**Plakophilin-3a isoform X2 (pkp3a) in Danio rerio**

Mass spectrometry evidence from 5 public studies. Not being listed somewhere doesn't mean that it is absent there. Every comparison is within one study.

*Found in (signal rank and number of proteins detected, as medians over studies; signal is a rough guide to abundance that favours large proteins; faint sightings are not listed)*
• sperm	no. 1300 of 4700 (1 study)
• gastrointestinal tract	no. 910 of 1700 (1 study)
• larval trunk	no. 1700 of 5700 (1 study)
• PAC2 cells	no. 2800 of 6400 (1 study)

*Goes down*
• day 14 (stationary phase) vs day 8 (exponential phase) [zebrafish PAC2 embryonic cell line cultured cells]: 1.6× (n=4)
• day 28 (late stationary phase) vs day 4 (early exponential phase) [zebrafish PAC2 embryonic cell line cultured cells]: 13× (n=3)
• day 18 (early stationary phase) vs day 7 (mid-exponential phase) [zebrafish PAC2 embryonic cell line cultured cells]: 5.9× (n=3)

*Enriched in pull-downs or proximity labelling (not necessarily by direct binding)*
• AHA-labeled (4 mM, 48 h) vs unlabeled control [BONCAT (DBCO-agarose click) pull-downs from whole zebrafish larvae]: 3.6× (n=3)